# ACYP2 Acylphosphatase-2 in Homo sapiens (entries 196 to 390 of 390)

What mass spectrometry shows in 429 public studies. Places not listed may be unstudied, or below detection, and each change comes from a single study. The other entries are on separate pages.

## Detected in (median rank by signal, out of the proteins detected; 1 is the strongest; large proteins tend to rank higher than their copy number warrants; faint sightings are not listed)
* hepatic stellate cells | rank 3800 of 6400 (1 study)
* H460 cells | rank 3900 of 6500 (1 study)
* BT-474 cells | rank 4300 of 8000 (2 studies, 3200 to 5500)
* U937 cells | rank 4000 of 6800 (2 studies)
* A549 cells | rank 4200 of 7500 (7 studies, 3300 to 5900)
* T-ALL cells | rank 4200 of 7500 (1 study)
* pancreatic tumor | rank 4400 of 8200 (2 studies, 3900 to 5000)
* ovarian tumor | rank 4400 of 8100 (2 studies, 4300 to 4500)
* HFFF2 cells | rank 4000 of 6700 (1 study)
* jejunal enterocytes | rank 3900 of 6200 (1 study)
* SW480 cells | rank 4300 of 7400 (4 studies, 2700 to 4900)
* endothelial colony forming cells | rank 4500 of 8300 (1 study)
* HEK293 Flp-In cells | rank 4600 of 8400 (1 study)
* U-87 MG cells | rank 4300 of 7400 (1 study)
* VCaP cells | rank 3900 of 6300 (2 studies, 3700 to 4200)
* Ishikawa cells | rank 4100 of 6800 (1 study)
* bone marrow plasma cells | rank 3900 of 5900 (1 study)
* K562 cells | rank 4000 of 6300 (2 studies, 3100 to 4900)
* liver metastasis | rank 4200 of 7000 (1 study)
* T47D cells | rank 4200 of 6900 (1 study)
* kidney tubular epithelial cells | rank 4900 of 9200 (1 study)
* prostate cancer organoids | rank 4300 of 7100 (1 study)
* BT-20 cells | rank 4600 of 8100 (1 study)
* MDA-MB-231-LM2 cells | rank 3800 of 5600 (1 study)
* LPS141 cells | rank 4200 of 6600 (1 study)
* T-REx-293 cells | rank 4900 of 8900 (1 study)
* NCI-H1975 cells | rank 4600 of 7900 (1 study)
* exocrine pancreas parenchyma | rank 4000 of 5900 (1 study)
* midbrain organoids | rank 4200 of 6300 (1 study)
* SH-SY5Y cells | rank 4900 of 8400 (3 studies, 4200 to 5600)
* kidney tubulointerstitium | rank 4400 of 6800 (1 study)
* jejunal mucosa | rank 4300 of 6400 (1 study)
* head and neck squamous cell carcinoma tumor | rank 5100 of 9200 (1 study)
* TT cells | rank 4800 of 8100 (1 study)
* PC-3 cells | rank 5100 of 9000 (1 study)
* iPSC-derived macrophages | rank 4500 of 7200 (2 studies, 3700 to 5400)
* U1 cells (Homo sapiens with Human immunodeficiency virus 1) | rank 4300 of 6400 (1 study)
* PANC-1 cells | rank 5000 of 8400 (3 studies, 4000 to 5700)
* A375 cells | rank 4800 of 7900 (2 studies, 4000 to 5700)
* melanoma | rank 4700 of 7300 (3 studies, 2200 to 4900)
* NCI-H2030 cells | rank 4900 of 7900 (1 study)
* prostate cancer cells | rank 5400 of 9600 (1 study)
* cerebral organoids | rank 4500 of 6800 (3 studies, 1800 to 5100)
* iPSC-derived neural cells | rank 5000 of 8300 (1 study)
* MFM223 and MDA-MB-231 cells | rank 4600 of 6900 (1 study)
* MCF10A cells | rank 4700 of 7200 (3 studies, 4000 to 4800)
* renal proximal tubular epithelial cells | rank 4400 of 6400 (1 study)
* renal proximal tubular epithelial cells (Homo sapiens with BK polyomavirus) | rank 4500 of 6400 (1 study)
* THP-1 macrophages (Homo sapiens with Vaccinia virus) | rank 4800 of 7200 (1 study)
* DAOY cells | rank 4700 of 7000 (1 study)
* Flp-In 293 cells | rank 4900 of 7700 (1 study)
* placenta barrier model | rank 4700 of 7000 (1 study)
* MIA PaCa-2 cells | rank 4700 of 7000 (1 study)
* liver sinusoidal endothelial cells | rank 4700 of 6800 (1 study)
* EBC-1 cells | rank 4800 of 7100 (1 study)
* liver endothelial cells | rank 5300 of 8400 (1 study)
* H441 cells | rank 5000 of 7600 (1 study)
* blood outgrowth endothelial cells | rank 5300 of 8300 (1 study)
* HFFF-TERT fibroblasts (Homo sapiens with human cytomegalovirus) | rank 5100 of 7300 (1 study)
* cardiac endothelial cells | rank 5700 of 8400 (1 study)
* foreskin fibroblasts | rank 5900 of 9000 (1 study)
* embryoid bodies | rank 5900 of 8900 (1 study)
* cultured cancer cells | rank 5800 of 8300 (1 study)
* PSN1 cells | rank 6000 of 8900 (1 study)
* U2OS cells | rank 6300 of 9300 (2 studies, 6000 to 6500)
* embryonic stem cells | rank 6200 of 8900 (1 study)
* LS180 cells | rank 6800 of 11000 (1 study)

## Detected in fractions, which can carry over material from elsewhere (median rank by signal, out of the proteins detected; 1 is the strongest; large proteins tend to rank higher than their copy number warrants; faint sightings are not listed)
* hippocampus, lysis buffer extract | rank 230 of 4300 (1 study)
* substantia nigra, neuromelanin granules | rank 200 of 1800 (1 study)
* frontal cortex, aggregate-depleted supernatant | rank 400 of 1500 (1 study)
* retina, lysis buffer extract | rank 700 of 4400 (1 study)
* brain, sarkosyl-insoluble fraction | rank 530 of 2500 (1 study)
* white matter, extracellular vesicles | rank 770 of 3500 (1 study)
* frontal cortex, sarkosyl-insoluble fraction | rank 610 of 2100 (1 study)
* spinal cord, synaptoneurosomes | rank 1000 of 5500 (1 study)
* cerebral cortex, synaptoneurosomes | rank 1100 of 5400 (1 study)
* angular gyrus, sarkosyl-insoluble fraction | rank 1300 of 7500 (1 study)
* hippocampus, RIPA buffer extract | rank 1100 of 4200 (1 study)
* LS1034 cells, culture medium | rank 1500 of 5700 (1 study)
* SW480 cells, culture medium | rank 1500 of 5100 (1 study)

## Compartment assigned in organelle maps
* cytosol | HEK293 cells, SGBS adipocytes, SGBS preadipocytes
* cytosol, including cytoskeleton | NCI-H322 cells

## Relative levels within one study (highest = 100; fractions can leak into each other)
* haematopoietic and lymphoid cancer cell lines 100, large intestine cancer cell lines 63, breast cancer cell lines 61, central nervous system cancer cell lines 60, down to pleura cancer cell lines 25
* HCC1419 cells 100, MDA-MB-157 cells 93, BT-20 cells 90, SUM149PT cells 55, down to T47D cells 25
* MDA-MB-468 cells 100, HCC1599 cells 71, HCC2157 cells 65, MDA-MB-453 cells 54, down to BT-549 cells 32
* hepatocytes 100, Kupffer cells 14, hepatic stellate cells 14, liver sinusoidal endothelial cells 7
* foreskin fibroblasts 100, embryoid bodies 46, embryonic stem cells 37
* MN-60 cells 100, COG-LL-394h cells 100, COG-LL-332h cells 59, TALL-104 cells 55, down to HPB-ALL cells 19
* adipocytes 100, white adipose tissue 61, stromal vascular fraction 22
* SNU-182 cells 100, Hep3B cells 48, HepG2 cells 46, Huh7 cells 45, down to HLF cells 3
* MCF7 cells 100, LPS141 cells 82, A431 cells 78, NCI-H1975 cells 74, down to SK-MEL-147 cells 23
* SNU-182 cells 100, Hep3B cells 48, HepG2 cells 47, Huh7 cells 44, down to HLF cells 3
* NOMO-1 cells 100, MOLM-16 cells 74, K562 cells 47

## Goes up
* vemurafenib (24 h) vs untreated [human A375 melanoma cells]: 2.4-fold (n=3)
* bleomycin (60 ug/mL, 72 h) vs DMSO control [human A549 lung adenocarcinoma cells]: 2-fold (n=5)
* osteogenic induction for 14 days vs growth medium (day 0), mock control cells [human ASC/TERT1 adipose-derived mesenchymal stem cells carrying an empty vector]: 2.2-fold (n=3)
* osteogenic induction for 14 days vs growth medium (day 0), control shRNA cells [human ASC/TERT1 adipose-derived mesenchymal stem cells carrying a control shRNA vector]: 1.7-fold (n=3)
* covalent PIN1 inhibitor CL41 vs DMSO [cultured human cells]: 1.3-fold (n=2)
* 14 days of differentiation (PBS) vs undifferentiated [human neural stem cells differentiated in culture for 14 days vs human neural stem cells in culture]: 1.5-fold (n=3)
* 30 days of differentiation vs undifferentiated stem cells [human neocortex-derived neuroepithelial stem cell cultures]: 4.3-fold (n=3)
* 60 days of differentiation vs undifferentiated stem cells [human neocortex-derived neuroepithelial stem cell cultures]: 4.2-fold (n=3)
* 90 days of differentiation vs undifferentiated stem cells [human neocortex-derived neuroepithelial stem cell cultures]: 5.9-fold (n=3)
* 120 days of differentiation vs undifferentiated stem cells [human neocortex-derived neuroepithelial stem cell cultures]: 4.8-fold (n=2)
* rosiglitazone vs solvent control [adipocytes differentiated in culture from stromal vascular fraction cells of human subcutaneous adipose tissue]: 5.5-fold (n=7)
* YRDC knockdown vs control knockdown, both in high threonine medium [human GSC456 glioblastoma stem cells]: 2.1-fold (n=4)
* ATP5F1B knockout vs wild type [human HEK293 cells]: 1.7-fold (n=3)
* hypoxia (1% O2, 1 week) vs normoxia (21% O2) [human HEK293 wild-type cells]: 3-fold (n=3)
* Inflachromene (5 days) vs untreated [proliferative early-passage human IMR90 lung fibroblasts]: 2.7-fold (n=3)
* serum starvation (0.01% FBS, 1 day) vs complete medium [proliferative early-passage human IMR90 lung fibroblasts]: 1.5-fold (n=3)
* replicative senescence vs proliferative cells [human IMR90 lung fibroblasts]: 1.5-fold (n=4)
* Ngn2-induced neurons (18 days) vs hiPSCs [human hiPSC-derived Ngn2-induced neurons vs human hiPSCs]: 8.5-fold (n=2)
* day 7 of neuronal induction vs undifferentiated iPSCs [human iPSC-derived cells carrying doxycycline-inducible NGN2, cultured feeder-free]: quantified only in Day 7 neurons (n=3)
* day 14 of neuronal induction vs undifferentiated iPSCs [human iPSC-derived cells carrying doxycycline-inducible NGN2, cultured feeder-free]: quantified only in Day 14 neurons (n=3)
* day 17 of differentiation vs day 0 [human induced pluripotent stem cells differentiated into keratinocytes in culture]: quantified only in Day 17 (n=5)
* day 3 of neuronal differentiation vs undifferentiated iPSCs [human KOLF2.1J iPSCs differentiated into neurons in culture]: 2.7-fold (n=5)
* day 28 of neuronal differentiation vs undifferentiated iPSCs [human KOLF2.1J iPSCs differentiated into neurons in culture]: 16-fold (n=5)
* chronic BRAF-inhibitor resistant vs parental, both DMSO-treated [human K029A melanoma cells]: 1.7-fold (n=3)
* differentiation day 2 (48 h) vs proliferating myoblasts (day -1) [immortalized human KM155C25 skeletal muscle satellite cells]: 1.4-fold (n=3)
* differentiation day 3 (72 h) vs proliferating myoblasts (day -1) [immortalized human KM155C25 skeletal muscle satellite cells]: 1.6-fold (n=3)
* differentiation day 4 (96 h) vs proliferating myoblasts (day -1) [immortalized human KM155C25 skeletal muscle satellite cells]: 2.1-fold (n=3)
* aortic valve stenosis vs mitral valve regurgitation [left ventricular myocardial tissue of human adults]: 1.7-fold (n=17)
* TGF-β1 (10 days) vs untreated [human MCF10A cells]: 1.4-fold (n=2)
* STARD7 shRNA knockdown vs control shRNA [human MCF7 breast cancer cells]: 1.6-fold (n=3)
* long-term estrogen-deprived (LTED) vs parental, both serum-starved and unstimulated [human MCF7 breast cancer cells]: 1.9-fold (n=3)
* long-term estrogen-deprived (LTED) cells in their own estrogen-free medium vs parental cells in normal medium [human MCF7 breast cancer cells]: 2.1-fold (n=3)
* long-term estrogen deprivation vs parental regular medium [human MCF7 breast cancer cells]: 2-fold (n=3)
* palbociclib (7 days) vs DMSO, in serum-containing medium [human MDA-MB-231 breast cancer cells]: 1.8-fold (n=2)
* palbociclib (7 days) vs DMSO, serum-free medium for the last 24 h [human MDA-MB-231 breast cancer cells]: 2-fold (n=3)
* palbociclib (7 days) vs DMSO [serum-free culture medium of human MDA-MB-231 breast cancer cells]: 1.5-fold (n=3)
* radioresistant vs parental (radiosensitive) [human MDA-MB-231 triple-negative breast cancer cells]: 3.8-fold (n=3)
* IGF1 supplementation vs none, day 5 of differentiation [primary human myotubes differentiated in culture from skeletal muscle myoblasts in serum-free medium]: 1.9-fold (n=4)
* day 10 vs day 1 of differentiation, without IGF1 [primary human myotubes differentiated in culture from skeletal muscle myoblasts in serum-free medium]: quantified only in -IGF1 day 10 (n=4)
* day 10 vs day 1 of differentiation, with IGF1 [primary human myotubes differentiated in culture from skeletal muscle myoblasts in serum-free medium]: 12-fold (n=4)
* RMC-7977 (24 h) vs DMSO [human PANC-1 pancreatic cancer cells]: 1.6-fold (n=3)
* RMC-7977 (168 h) vs DMSO [human PANC-1 pancreatic cancer cells]: 3.2-fold (n=3)
* day 59 duct-like organoids vs day 13 pancreatic progenitors [pancreatic cells differentiated in vitro from human embryonic stem cell line HUES8]: 1.6-fold (n=3)
* 500 nM brequinar (7 days) vs DMSO [human PaTu-8902 pancreatic cancer cells]: 1.6-fold (n=3)
* 5 uM brequinar (7 days) vs DMSO [human PaTu-8902 pancreatic cancer cells]: 1.6-fold (n=3)
* day 3 vs day 0 of neuronal induction, 2D culture [human ReNcell neural stem cells differentiated into neurons]: 2.2-fold (n=2)
* day 8 vs day 0 of neuronal induction, 2D culture [human ReNcell neural stem cells differentiated into neurons]: 5.5-fold (n=2)
* day 18 vs day 0 of neuronal induction, 2D culture [human ReNcell neural stem cells differentiated into neurons]: 8.1-fold (n=2)
* day 3 vs day 0 of neuronal induction, 3D culture [human ReNcell neural stem cells differentiated into neurons]: 2.1-fold (n=2); this study has 2 more such comparisons
* retinoic acid in 3% FBS for 6 days vs undifferentiated [human SH-SY5Y neuroblastoma cells]: 2.5-fold (n=3)
* differentiation for 10 days vs undifferentiated, wild type [human SH-SY5Y neuroblastoma cells]: 1.8-fold (n=3)
* DOT1L inhibitor plus EZH2 inhibitor vs DMSO [human SU-DHL-6 diffuse large B cell lymphoma cells]: 1.6-fold (n=4)
* day 90 vs day 60 [intact dorsal forebrain-enriched telencephalic organoids grown from human H9 embryonic stem cells]: 1.3-fold (n=3)
* PMA-differentiated M0 macrophages vs undifferentiated THP-1 monocytes [PMA-differentiated human THP-1 macrophages vs human THP-1 cells]: 1.6-fold (n=3)
* 2% DMSO vs N2B27 medium without DMSO [human naive pluripotent stem cells differentiated in 2D culture toward trophectoderm]: 2.3-fold
* temozolomide for 6 days vs untreated [human U251 glioblastoma cells under continuous temozolomide treatment]: 1.7-fold (n=5)
* temozolomide for 10 days vs untreated [human U251 glioblastoma cells under continuous temozolomide treatment]: 1.5-fold (n=5)
* temozolomide for 13 days vs untreated [human U251 glioblastoma cells under continuous temozolomide treatment]: 1.6-fold (n=5)
* aging vs control [human WI-38 fibroblast cells]: 1.8-fold

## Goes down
* 22Rv1 prostate cancer cells vs benign RWPE-1 cells, both in MEM [human 22Rv1 prostate cancer cells vs human RWPE-1 benign prostate epithelial cells]: 2.3-fold (n=3)
* EBV infection (2 days) vs uninfected [primary B cells isolated from human peripheral blood and cultured]: 1.7-fold (n=3)
* EBV infection (4 days) vs uninfected [primary B cells isolated from human peripheral blood and cultured]: 2.8-fold (n=3)
* EBV infection (7 days) vs uninfected [primary B cells isolated from human peripheral blood and cultured]: 2.9-fold (n=3)
* EBV infection (14 days) vs uninfected [primary B cells isolated from human peripheral blood and cultured]: 2.8-fold (n=3)
* EBV infection (28 days) vs uninfected [primary B cells isolated from human peripheral blood and cultured]: 2.9-fold (n=3)
* 50 µM morphine (24 h) vs untreated [primary human brain microvascular endothelial cells grown in culture]: 1.5-fold (n=3)
* triple-negative breast tumor vs matched adjacent non-tumor tissue [surgically resected breast tissue from patients with triple-negative breast cancer]: 1.6-fold (n=9)
* conversion into adipocyte-like cells vs non-converted fibroblasts [normal human dermal fibroblasts cultured in vitro]: 2.4-fold (n=6)
* E326K GCase overexpression vs empty vector [human Flp-In T-REx HEK293 cells inducibly expressing V5-FLAG-tagged GCase or empty vector]: 1.4-fold (n=2)
* MLN4924 vs DMSO in complete medium [human HEK293T cells]: 1.6-fold (n=4)
* iPSC 201B7 vs parental dermal fibroblasts [human induced pluripotent stem cells 201B7 vs human dermal fibroblasts HDF1388 in culture]: 7.2-fold (n=3)
* aneurysm tissue without thrombus vs control aorta [infrarenal abdominal aorta tissue from human adults]: 2.7-fold (n=5)
* hepatocellular carcinoma tumor vs adjacent non-tumor tissue [liver tissue from patients with hepatocellular carcinoma]: 1.5-fold (n=124)
* hepatocellular carcinoma tumor vs adjacent non-tumorous liver [immune cell-depleted cell pellets (tumor, hepatocyte and stromal cells) from liver tissue of patients with hepatocellular carcinoma]: 2-fold (n=29)
* LNCaP prostate cancer cells vs benign RWPE-1 cells, both in MEM [human LNCaP prostate cancer cells vs human RWPE-1 benign prostate epithelial cells]: 1.5-fold (n=3)
* doxycycline-induced expanded PABPN1 (Ala16) vs vehicle [cytosolic fraction of human MB135 myoblasts with inducible PABPN1 Ala16]: 1.9-fold (n=3)
* co-culture with neural progenitor cells vs spheroids alone [human MCF-7 breast cancer cells FACS-sorted from 3D spheroids]: 1.8-fold (n=4)
* EZH2 inhibitor vs DMSO [human OCI-Ly18 diffuse large B cell lymphoma cells]: 1.5-fold (n=4)
* PC3 prostate cancer cells vs benign RWPE-1 cells, both in MEM [human PC3 prostate cancer cells vs human RWPE-1 benign prostate epithelial cells]: 2.8-fold (n=3)
* 48 h after enzymatic dissociation vs undissociated monolayer [human induced pluripotent stem cell-derived retinal pigment epithelium monolayers]: 1.7-fold (n=3)
* CTCF degradation by IAA (48 h) vs untreated [human SEM B-cell acute lymphoblastic leukemia cells carrying an auxin-inducible degron on CTCF]: 1.5-fold (n=3)
* SW620 vs SW480 cells [human SW620 colorectal adenocarcinoma cells vs human SW480 colorectal adenocarcinoma cells]: 1.7-fold (n=3)
* TNF plus Smac mimetic plus IDN-6556 (3 h) vs untreated [culture supernatant of human U937 cells]: 4.4-fold (n=4)

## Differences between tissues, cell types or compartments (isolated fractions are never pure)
* primary adipocytes vs stromal vascular fraction [Homo sapiens]: 4-fold higher (n=7)
* density fraction 4 (endo-lysosomal-enriched EVs) vs fraction 1 (plasma membrane-enriched EVs) [extracellular vesicles isolated by density gradient from postmortem brain tissue of individuals with Alzheimer's disease]: 1.9-fold lower (n=8)
* density fraction 7 (mitochondria-enriched EVs) vs fraction 4 (endo-lysosomal-enriched EVs) [extracellular vesicles isolated by density gradient from postmortem brain tissue of individuals with Alzheimer's disease]: 1.6-fold lower (n=8)
* immune-enriched vs tumor-enriched cellular neighborhood [archival FFPE triple-negative breast cancer tissue, laser-microdissected cellular neighborhoods]: 1.5-fold lower (n=4)
* nucleus vs cytosol, resting cells [Homo sapiens CD4+ T cells]: 3.6-fold lower (n=3)
* membrane/organelle fraction vs cytosol, resting cells [Homo sapiens CD4+ T cells]: 1.5-fold lower (n=3)
* isolated cerebral vessels vs bulk cortical tissue [cortical brain tissue of healthy adult humans]: 15-fold lower (n=4)
* foreskin fibroblasts vs HS980 embryonic stem cells [Homo sapiens]: 2.6-fold higher (n=3)
* hepatic stellate cells vs hepatocytes [Homo sapiens]: 5.8-fold lower (n=3)
* HepG2 cells vs PH5CH hepatocytes [Homo sapiens]: 3.1-fold higher (n=3)
* CD44-negative GLAST-negative oligodendrocyte-like cells vs CD44-positive GLAST-positive astrocyte-like cells [sorted cells of the IDH1-mutant astrocytoma-derived line LGG275 after growth factor withdrawal]: 2.4-fold lower (n=3)
* liver sinusoidal endothelial cells vs hepatocytes [Homo sapiens]: 15-fold lower (n=3)
* hSYN1::dTomato+ neurons vs SOX2::EGFP+ progenitors at day 60 [Homo sapiens]: 1.4-fold lower (n=3)
* hSYN1::dTomato+ neurons vs SOX2::EGFP+ progenitors at day 90 [Homo sapiens]: 1.7-fold lower (n=3)
* islets vs exocrine tissue, non-pregnant [Homo sapiens]: 2.3-fold higher (n=6)
* whole adipose tissue vs stromal vascular fraction [Homo sapiens]: 2.9-fold higher (n=7)
* white matter vs cortex in control brain [laser-microdissected formalin-fixed post-mortem human brain tissue]: 2.3-fold higher (n=3)

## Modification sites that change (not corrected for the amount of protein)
* K68 ubiquitylation (GlyGly on lysine) (P14621): atrial fibrillation vs sinus rhythm [left atrial appendage tissue of patients undergoing cardiac valve surgery]: 1.6-fold lower (n=3)
* S71 phosphorylation (P14621): 30 min anti-IgM stimulation vs unstimulated, both with DMSO solvent [human BL-2 Burkitt lymphoma cells]: 1.5-fold lower (n=2)